# Trypanosoma cruzi Probable eukaryotic initiation factor 4A (TCDM_00483)

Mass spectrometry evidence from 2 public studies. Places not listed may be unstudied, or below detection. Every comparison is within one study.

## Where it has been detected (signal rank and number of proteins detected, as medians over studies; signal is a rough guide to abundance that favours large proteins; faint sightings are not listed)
- cultured cells — no. 190 of 3400 (2 studies, 140 to 250)
- cultured cells (Trypanosoma cruzi with Rattus norvegicus) — no. 340 of 3100 (1 study)

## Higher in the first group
- cell-derived trypomastigotes vs epimastigotes — Trypanosoma cruzi Sylvio X10 cell culture-derived trypomastigotes from infected H9-C2 cardiomyocyte cultures vs Trypanosoma cruzi Sylvio X10 epimastigotes from axenic culture — 1.6-fold (n=4)

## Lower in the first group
- metacyclic trypomastigotes vs epimastigotes — Trypanosoma cruzi Sylvio X10 metacyclic trypomastigotes purified from culture vs Trypanosoma cruzi Sylvio X10 epimastigotes from axenic culture — 1.3-fold (n=4)